== Protein tyrosine phosphatase-like protein egg-3 (egg-3), Caenorhabditis elegans [Q20402] ==

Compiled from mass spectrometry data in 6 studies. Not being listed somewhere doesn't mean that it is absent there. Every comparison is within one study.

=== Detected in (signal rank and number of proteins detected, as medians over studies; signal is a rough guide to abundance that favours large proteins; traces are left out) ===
* whole body — no. 3500 of 5700 (2 studies, 3400 to 3500)
* young adult — no. 3600 of 5400 (1 study)
* whole animal — no. 3600 of 5500 (2 studies, 3400 to 3900)

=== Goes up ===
* ufd-3 mutant vs wild type [whole Caenorhabditis elegans worms]: 1.6-fold (n=3)
* cisplatin (300 ug/ml, 6 h) vs untreated [1-day-old adult Caenorhabditis elegans wild-type worms]: 1.6-fold (n=4)

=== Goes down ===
* ncl-1 RNAi vs control RNAi at adult day 2 [whole adult Caenorhabditis elegans worms fed E. coli HT115]: 1.5-fold (n=5)
* ncl-1 RNAi vs control RNAi at adult day 12 [whole adult Caenorhabditis elegans worms fed E. coli HT115]: 2.1-fold (n=5)
* adult day 12 vs adult day 2, both control RNAi [whole adult Caenorhabditis elegans worms fed E. coli HT115]: 1.5-fold (n=5)